MDH3, Malate dehydrogenase, peroxisomal, Saccharomyces cerevisiae [P32419]

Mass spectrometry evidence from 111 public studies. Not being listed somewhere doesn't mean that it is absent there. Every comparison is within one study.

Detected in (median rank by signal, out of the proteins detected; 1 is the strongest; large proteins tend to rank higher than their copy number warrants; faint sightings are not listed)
meiotic cells  #220 of 2600 (1 study)
colonies  #360 of 2500 (1 study)
cultured cells  #530 of 2900 (90 studies, middle half 420 to 620)

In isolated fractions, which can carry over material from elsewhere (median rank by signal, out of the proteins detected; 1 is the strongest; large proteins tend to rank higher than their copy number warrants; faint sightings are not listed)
cultured cells, crude membranes  #120 of 3500 (1 study)
cultured cells, 12,000 g pellet  #260 of 3600 (1 study)
cultured cells, 1,000 g pellet  #320 of 3900 (1 study)
cultured cells, mitochondria  #290 of 2800 (5 studies, 140 to 680)
cultured cells, 24,000 g pellet  #340 of 3400 (1 study)
cultured cells, vacuoles  #230 of 1600 (4 studies, 110 to 260)
cultured cells, 6,000 g pellet  #390 of 4000 (1 study)
cultured cells, 3,000 g pellet  #400 of 3900 (1 study)
cultured cells, vacuolar membrane  #440 of 2600 (1 study)
cultured cells, chromatin  #620 of 4300 (2 studies, 600 to 640)
cultured cells, nucleus  #760 of 3400 (2 studies, 750 to 760)
cultured cells, insoluble fraction  #720 of 3000 (2 studies, 630 to 820)
cultured cells, soluble fraction  #710 of 2700 (3 studies, 540 to 740)
cultured cells, 78,000 g pellet  #830 of 2800 (1 study)

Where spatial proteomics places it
peroxisome  yeast cells
endoplasmic reticulum (UniProt gives peroxisome)  yeast cells

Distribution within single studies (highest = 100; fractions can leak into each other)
fractions of cultured cells: crude membranes 100, whole 50, ER membranes, Rtn1 immunoisolation 19, carbonate-washed membranes 7
fractions of cultured cells: 100 kDa filter retentate 100, 50 kDa filter retentate 41, 30 kDa filter retentate 26
fractions of cultured cells: 1,000 g pellet 100, 12,000 g pellet 85, 3,000 g pellet 74, 6,000 g pellet 65, down to cytosol 1

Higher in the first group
heat stress (39 C) vs unstressed, in formaldehyde cross-linked total lysate (low-speed clarified) of Saccharomyces cerevisiae cells expressing Myc-tagged Tpk3: 1.5× (n=3)
ethanol vs glucose as carbon source, wild type, in Saccharomyces cerevisiae cells: 2.4× (n=4)
oleate vs glucose as carbon source, in whole cells of Saccharomyces cerevisiae strain BY4741: 2.3× (n=4)

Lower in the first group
nitrogen limitation (C/N 30) vs carbon limitation, in Saccharomyces cerevisiae chemostat cultures at dilution rate 0.2 per hour: 1.8× (n=2)
nitrogen limitation (C/N 50) vs carbon limitation, in Saccharomyces cerevisiae chemostat cultures at dilution rate 0.2 per hour: 2.3× (n=2)
nitrogen limitation (C/N 115) vs carbon limitation, in Saccharomyces cerevisiae chemostat cultures at dilution rate 0.2 per hour: 2.1× (n=2)
NatA knockout vs wild type, both grown on glycerol, in BY4741 yeast cells: 1.7× (n=3)
10 mM 3-AT (15 min) vs untreated, monosome fraction, in sucrose gradient fractions of formaldehyde-crosslinked cytoplasmic extracts from Saccharomyces cerevisiae BY4741 cells: 2.4× (n=4)
2 h recovery vs YPE growth, wild type, in Saccharomyces cerevisiae cells: 1.6× (n=3)
desiccated and rehydrated soluble fraction vs total lysate, in clarified lysate of Saccharomyces cerevisiae BY4742 cells from log-phase culture: 1.8× (n=3)
37 °C vs 23 °C in wild type, in mitochondria isolated from Saccharomyces cerevisiae YPH499 cells: 1.9× (n=4)

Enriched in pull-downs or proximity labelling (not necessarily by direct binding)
Dhh1-TAP pull-down vs total extract, in TAP-tag purifications from Saccharomyces cerevisiae cells vs total protein extract of Saccharomyces cerevisiae cells: 10× (n=3)
Lsm1-TAP pull-down vs total extract, in TAP-tag purifications from Saccharomyces cerevisiae cells vs total protein extract of Saccharomyces cerevisiae cells: 4.6× (n=3)
Pab1-TAP pull-down vs total extract, in TAP-tag purifications from Saccharomyces cerevisiae cells vs total protein extract of Saccharomyces cerevisiae cells: 5.3× (n=3)
Pex3-TurboID pull-down vs control without TurboID, both with 100 µM biotin for 3 h, in streptavidin pull-downs from Saccharomyces cerevisiae cells overexpressing Pex3 under the TEF1 promoter, grown in YPAD with biotin: 24× (n=3)

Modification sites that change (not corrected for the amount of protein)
S341 phosphorylation (P32419): rapamycin for 1 h vs untreated, in npr1 deletion cells, in Saccharomyces cerevisiae cells grown in synthetic dextrose complete medium: 1.6× lower (n=3)